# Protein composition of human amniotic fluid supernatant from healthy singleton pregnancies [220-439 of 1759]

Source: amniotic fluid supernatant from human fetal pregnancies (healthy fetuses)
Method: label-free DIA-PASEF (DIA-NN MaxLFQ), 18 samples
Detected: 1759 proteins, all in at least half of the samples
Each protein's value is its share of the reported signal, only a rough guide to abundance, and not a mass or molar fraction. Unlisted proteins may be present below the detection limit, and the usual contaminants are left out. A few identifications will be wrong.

symbol,protein id,description,share (%),seen in
FMOD,Q06828,Fibromodulin,0.057,18/18
AXL,P30530,Tyrosine-protein kinase receptor UFO,0.057,18/18
GH2/CSH1/CSH2,P01242,Growth hormone variant,0.057,18/18
C8B,P07358,Complement component C8 beta chain,0.056,18/18
PON1,P27169,Serum paraoxonase/arylesterase 1,0.055,18/18
TNXB,P22105,Tenascin-X,0.055,18/18
IGKV1D-33/IGKV1-33,P01593,Immunoglobulin kappa variable 1D-33,0.054,18/18
HGFAC,Q04756,Hepatocyte growth factor activator serine protease,0.053,18/18
APOC1,P02654,Apolipoprotein C-I,0.052,18/18
TTN,Q8WZ42,Titin,0.05,18/18
SPARCL1,Q14515,SPARC-like protein 1,0.05,18/18
ISLR,O14498,Immunoglobulin superfamily containing leucine-rich repeat protein,0.049,18/18
SCGB1A1,P11684,Uteroglobin,0.049,18/18
MAN1A1,P33908,"Mannosyl-oligosaccharide 1,2-alpha-mannosidase IA",0.048,18/18
FBLN5,Q9UBX5,Fibulin-5,0.048,18/18
IGHA2,P01877,Immunoglobulin heavy constant alpha 2,0.048,12/18
CSH1/CSH2,P0DML2,Chorionic somatomammotropin hormone 1,0.047,18/18
A2ML1,A8K2U0,Alpha-2-macroglobulin-like protein 1,0.047,17/18
VASN,Q6EMK4,Vasorin,0.047,18/18
ANXA4,P09525,Annexin A4,0.046,18/18
GAPDH,P04406,Glyceraldehyde-3-phosphate dehydrogenase,0.046,18/18
TGFBR3,Q03167,Transforming growth factor beta receptor type 3,0.046,18/18
MEP1A,Q16819,Meprin A subunit alpha,0.046,18/18
C8G,P07360,Complement component C8 gamma chain,0.046,18/18
C6,P13671,Complement component C6,0.046,18/18
HBG1/HBG2,P69891,Hemoglobin subunit gamma-1,0.046,18/18
GSTP1,P09211,Glutathione S-transferase P,0.046,18/18
CTHRC1,Q96CG8,Collagen triple helix repeat-containing protein 1,0.045,18/18
CDH1,P12830,Cadherin-1,0.045,18/18
C8A,P07357,Complement component C8 alpha chain,0.044,18/18
PIGR,P01833,Polymeric immunoglobulin receptor,0.044,18/18
SPINT1,O43278,Kunitz-type protease inhibitor 1,0.044,18/18
H4C1,P62805,Histone H4,0.044,18/18
BPIFB1,Q8TDL5,BPI fold-containing family B member 1,0.044,18/18
ALDOA,P04075,Fructose-bisphosphate aldolase A,0.043,18/18
LBP,P18428,Lipopolysaccharide-binding protein,0.043,18/18
PON3,Q15166,Serum paraoxonase/lactonase 3,0.041,15/18
IGLV8-61,A0A075B6I0,Immunoglobulin lambda variable 8-61,0.041,18/18
ILF3,Q12906,Interleukin enhancer-binding factor 3,0.04,18/18
MUC1,P15941,Mucin-1,0.04,18/18
CALM1/CALM2/CALM3,P0DP23,Calmodulin-1,0.04,18/18
MMP2,P08253,72 kDa type IV collagenase,0.04,18/18
ADAMTS1,Q9UHI8,A disintegrin and metalloproteinase with thrombospondin motifs 1,0.04,18/18
TWSG1,Q9GZX9,Twisted gastrulation protein homolog 1,0.039,18/18
CCN2,P29279,CCN family member 2,0.038,18/18
MFAP4,P55083,Microfibril-associated glycoprotein 4,0.038,18/18
HGF,P14210,Hepatocyte growth factor,0.038,18/18
AHNAK,Q09666,Neuroblast differentiation-associated protein AHNAK,0.038,18/18
KRT19,P08727,"Keratin, type I cytoskeletal 19",0.037,18/18
INTS4,Q96HW7,Integrator complex subunit 4,0.037,18/18
S100P,P25815,Protein S100-P,0.037,18/18
EFEMP2,O95967,EGF-containing fibulin-like extracellular matrix protein 2,0.037,18/18
IGHV1-2,P23083,Immunoglobulin heavy variable 1-2,0.037,18/18
SERPINB2,P05120,Plasminogen activator inhibitor 2,0.037,18/18
PSAP,P07602,Prosaposin,0.037,18/18
APOE,P02649,Apolipoprotein E,0.036,18/18
LDHA,P00338,L-lactate dehydrogenase A chain,0.036,18/18
CTSB,P07858,Cathepsin B,0.036,18/18
IGHV3-30/IGHV3-30-5,P01768,Immunoglobulin heavy variable 3-30,0.035,18/18
CA1,P00915,Carbonic anhydrase 1,0.035,18/18
ANTXR1,Q9H6X2,Anthrax toxin receptor 1,0.035,18/18
P4HB,P07237,Protein disulfide-isomerase,0.035,18/18
LYVE1,Q9Y5Y7,Lymphatic vessel endothelial hyaluronic acid receptor 1,0.035,18/18
LGALS3,P17931,Galectin-3,0.034,18/18
SLC2A1,P11166,"Solute carrier family 2, facilitated glucose transporter member 1",0.034,18/18
S100A11,P31949,Protein S100-A11,0.034,18/18
SOD1,P00441,Superoxide dismutase [Cu-Zn],0.034,18/18
TXNDC5,Q8NBS9,Thioredoxin domain-containing protein 5,0.034,18/18
COTL1,Q14019,Coactosin-like protein,0.034,18/18
MASP2,O00187,Mannan-binding lectin serine protease 2,0.034,18/18
UBB/UBC/RPS27A/…,P0CG47,Polyubiquitin-B,0.033,18/18
CDH15,P55291,Cadherin-15,0.033,18/18
SPINK5,Q9NQ38,Serine protease inhibitor Kazal-type 5,0.033,18/18
MDH1,P40925,"Malate dehydrogenase, cytoplasmic",0.033,18/18
BPIFB2,Q8N4F0,BPI fold-containing family B member 2,0.033,17/18
PSCA,O43653,Prostate stem cell antigen,0.032,14/18
FBN1,P35555,Fibrillin-1,0.032,18/18
VIM,P08670,Vimentin,0.032,18/18
FABP1,P07148,"Fatty acid-binding protein, liver",0.032,18/18
LY6G6C,O95867,Lymphocyte antigen 6 complex locus protein G6c,0.032,18/18
PIK3IP1,Q96FE7,Phosphoinositide-3-kinase-interacting protein 1,0.031,18/18
CLCA1,A8K7I4,Calcium-activated chloride channel regulator 1,0.031,18/18
IGLV7-46/IGLV7-43,A0A075B6I9,Immunoglobulin lambda variable 7-46,0.031,18/18
LTBP2,Q14767,Latent-transforming growth factor beta-binding protein 2,0.031,18/18
DKK1,O94907,Dickkopf-related protein 1,0.031,18/18
ADAMTSL4,Q6UY14,ADAMTS-like protein 4,0.03,18/18
COL5A2,P05997,Collagen alpha-2(V) chain,0.03,18/18
LAMC1,P11047,Laminin subunit gamma-1,0.03,18/18
IVL,P07476,Involucrin,0.03,18/18
DPP4,P27487,Dipeptidyl peptidase 4,0.03,18/18
PI3,P19957,Elafin,0.03,18/18
LGALS1,P09382,Galectin-1,0.03,18/18
CLSTN1,O94985,Calsyntenin-1,0.03,18/18
TMSB4X,P62328,Thymosin beta-4,0.029,18/18
GGT1,P19440,Glutathione hydrolase 1 proenzyme,0.029,18/18
CD163,Q86VB7,Scavenger receptor cysteine-rich type 1 protein M130,0.029,18/18
ANXA5,P08758,Annexin A5,0.029,18/18
NBL1,P41271,Neuroblastoma suppressor of tumorigenicity 1,0.029,18/18
CHRDL1,Q9BU40,Chordin-like protein 1,0.029,18/18
XPNPEP2,O43895,Xaa-Pro aminopeptidase 2,0.029,18/18
CD93,Q9NPY3,Complement component C1q receptor,0.029,18/18
PRDX6,P30041,Peroxiredoxin-6,0.028,18/18
IGHV1-18,A0A0C4DH31,Immunoglobulin heavy variable 1-18,0.028,18/18
IGF2,P01344,Insulin-like growth factor 2,0.028,18/18
MSN,P26038,Moesin,0.028,18/18
HABP2,Q14520,Factor VII-activating protease,0.028,18/18
CAST,P20810,Calpastatin,0.028,18/18
C1R,P00736,Complement C1r subcomponent,0.027,18/18
CFHR1,Q03591,Complement factor H-related protein 1,0.027,18/18
IL1RL1,Q01638,Interleukin-1 receptor-like 1,0.027,18/18
PGK1,P00558,Phosphoglycerate kinase 1,0.027,18/18
IL1R2,P27930,Interleukin-1 receptor type 2,0.027,18/18
S100A4,P26447,Protein S100-A4,0.027,18/18
HSP90B1,P14625,Endoplasmin,0.026,18/18
TIMP2,P16035,Metalloproteinase inhibitor 2,0.026,18/18
TCN1,P20061,Transcobalamin-1,0.026,18/18
IGHV1OR15-1,A0A075B7D0,Immunoglobulin heavy variable 1/OR15-1 (non-functional),0.026,17/18
GSTO1,P78417,Glutathione S-transferase omega-1,0.026,18/18
OGN,P20774,Mimecan,0.026,18/18
BPIFB4,P59827,BPI fold-containing family B member 4,0.025,16/18
TUBA4A,P68366,Tubulin alpha-4A chain,0.025,18/18
NECTIN2,Q92692,Nectin-2,0.025,18/18
CSPG4,Q6UVK1,Chondroitin sulfate proteoglycan 4,0.025,18/18
FABP5,Q01469,Fatty acid-binding protein 5,0.025,18/18
SAA4,P35542,Serum amyloid A-4 protein,0.025,18/18
VCAN,P13611,Versican core protein,0.025,18/18
RAN,P62826,GTP-binding nuclear protein Ran,0.025,18/18
CTRB2,Q6GPI1,Chymotrypsinogen B2,0.025,18/18
ACTN4,O43707,Alpha-actinin-4,0.024,18/18
LDHB,P07195,L-lactate dehydrogenase B chain,0.024,18/18
ATRN,O75882,Attractin,0.024,18/18
MMRN1,Q13201,Multimerin-1,0.024,18/18
PRNP,P04156,Major prion protein,0.024,18/18
DKK3,Q9UBP4,Dickkopf-related protein 3,0.024,18/18
ARHGDIA,P52565,Rho GDP-dissociation inhibitor 1,0.024,18/18
EZR,P15311,Ezrin,0.024,18/18
LAMB1,P07942,Laminin subunit beta-1,0.023,18/18
PRSS8,Q16651,Prostasin,0.023,18/18
ACE2,Q9BYF1,Angiotensin-converting enzyme 2,0.023,18/18
IGHV3-72,A0A0B4J1Y9,Immunoglobulin heavy variable 3-72,0.023,18/18
BPIFA1,Q9NP55,BPI fold-containing family A member 1,0.023,18/18
PLXND1,Q9Y4D7,Plexin-D1,0.023,18/18
CGB1/CGB3/CGB7/…,A6NKQ9,Choriogonadotropin subunit beta variant 1,0.023,18/18
ABI3BP,Q7Z7G0,Target of Nesh-SH3,0.023,18/18
GDI1/GDI2,P31150,Rab GDP dissociation inhibitor alpha,0.023,18/18
APOD,P05090,Apolipoprotein D,0.023,18/18
IL1RN,P18510,Interleukin-1 receptor antagonist protein,0.023,18/18
DSG2,Q14126,Desmoglein-2,0.022,18/18
SH3BGRL3,Q9H299,SH3 domain-binding glutamic acid-rich-like protein 3,0.022,18/18
EBI3,Q14213,Interleukin-27 subunit beta,0.022,17/18
C1RL,Q9NZP8,Complement C1r subcomponent-like protein,0.022,18/18
IGHV3-15,A0A0B4J1V0,Immunoglobulin heavy variable 3-15,0.022,18/18
IL6ST,P40189,Interleukin-6 receptor subunit beta,0.022,18/18
KRT18,P05783,"Keratin, type I cytoskeletal 18",0.022,18/18
APOM,O95445,Apolipoprotein M,0.022,18/18
LAMA3,Q16787,Laminin subunit alpha-3,0.022,18/18
PTK7,Q13308,Inactive tyrosine-protein kinase 7,0.022,18/18
HSPA8,P11142,Heat shock cognate 71 kDa protein,0.022,18/18
IGHV1-46,P01743,Immunoglobulin heavy variable 1-46,0.021,18/18
PSG4,Q00888,Pregnancy-specific beta-1-glycoprotein 4,0.021,18/18
UMOD,P07911,Uromodulin,0.021,18/18
PZP,P20742,Pregnancy zone protein,0.021,17/18
HSPA5,P11021,Endoplasmic reticulum chaperone BiP,0.021,18/18
ENO1,P06733,Alpha-enolase,0.021,18/18
RDX,P35241,Radixin,0.021,18/18
GBP2,P32456,Guanylate-binding protein 2,0.02,16/18
MINPP1,Q9UNW1,Multiple inositol polyphosphate phosphatase 1,0.02,18/18
TNC,P24821,Tenascin,0.02,18/18
H2BC12/H2BC12L/H2BC5/…,O60814,Histone H2B type 1-K,0.02,18/18
IGSF1,Q8N6C5,Immunoglobulin superfamily member 1,0.02,17/18
TUBA1A,Q71U36,Tubulin alpha-1A chain,0.02,18/18
PROM1,O43490,Prominin-1,0.02,18/18
ENO3,P13929,Beta-enolase,0.02,18/18
A0A0G2JRQ6,A0A0G2JRQ6,Ig-like domain-containing protein,0.02,15/18
HEXB,P07686,Beta-hexosaminidase subunit beta,0.02,18/18
COL6A2,P12110,Collagen alpha-2(VI) chain,0.019,18/18
SPON2,Q9BUD6,Spondin-2,0.019,18/18
PVR,P15151,Poliovirus receptor,0.019,18/18
VCAM1,P19320,Vascular cell adhesion protein 1,0.019,18/18
IGLV2-18,A0A075B6J9,Immunoglobulin lambda variable 2-18,0.019,18/18
SFN,P31947,14-3-3 protein sigma,0.019,18/18
TALDO1,P37837,Transaldolase,0.019,18/18
SERPINA5,P05154,Plasma serine protease inhibitor,0.019,18/18
NHERF1,O14745,Na(+)/H(+) exchange regulatory cofactor NHE-RF1,0.019,18/18
CHI3L1,P36222,Chitinase-3-like protein 1,0.019,18/18
IGKV1-17,P01599,Immunoglobulin kappa variable 1-17,0.019,18/18
ESAM,Q96AP7,Endothelial cell-selective adhesion molecule,0.019,18/18
PRDX1,Q06830,Peroxiredoxin-1,0.019,18/18
CPA1,P15085,Carboxypeptidase A1,0.018,18/18
SELENOP,P49908,Selenoprotein P,0.018,18/18
LSR,Q86X29,Lipolysis-stimulated lipoprotein receptor,0.018,18/18
GRN,P28799,Progranulin,0.018,18/18
PODXL,O00592,Podocalyxin,0.018,18/18
IGLV3-19,P01714,Immunoglobulin lambda variable 3-19,0.018,18/18
CPZ,Q66K79,Carboxypeptidase Z,0.018,18/18
CD36,P16671,Platelet glycoprotein 4,0.018,18/18
RPS18,P62269,Small ribosomal subunit protein uS13,0.018,18/18
FGL2,Q14314,Fibroleukin,0.018,18/18
TPI1,P60174,Triosephosphate isomerase,0.018,18/18
TKT,P29401,Transketolase,0.018,18/18
GOLM1,Q8NBJ4,Golgi membrane protein 1,0.018,18/18
KRT8,P05787,"Keratin, type II cytoskeletal 8",0.018,18/18
CTSC,P53634,Dipeptidyl peptidase 1,0.017,18/18
TAGLN,Q01995,Transgelin,0.017,18/18
TPM4,P67936,Tropomyosin alpha-4 chain,0.017,18/18
NOTCH3,Q9UM47,Neurogenic locus notch homolog protein 3,0.017,18/18
PGLS,O95336,6-phosphogluconolactonase,0.017,18/18
GP2,P55259,Pancreatic secretory granule membrane major glycoprotein GP2,0.017,18/18
HSPB1,P04792,Heat shock protein beta-1,0.017,18/18
TAC3,Q9UHF0,Tachykinin-3,0.017,16/18
SUSD5,O60279,Sushi domain-containing protein 5,0.017,18/18
LAMA2,P24043,Laminin subunit alpha-2,0.017,18/18
GLRX,P35754,Glutaredoxin-1,0.017,18/18
IGKV1-16,P04430,Immunoglobulin kappa variable 1-16,0.017,18/18
PARK7,Q99497,Parkinson disease protein 7,0.017,18/18
C1QB,P02746,Complement C1q subcomponent subunit B,0.017,18/18
IGLV6-57,P01721,Immunoglobulin lambda variable 6-57,0.017,18/18
GPRC5A,Q8NFJ5,Retinoic acid-induced protein 3,0.017,18/18
CTSD,P07339,Cathepsin D,0.017,18/18
EPHB4,P54760,Ephrin type-B receptor 4,0.017,18/18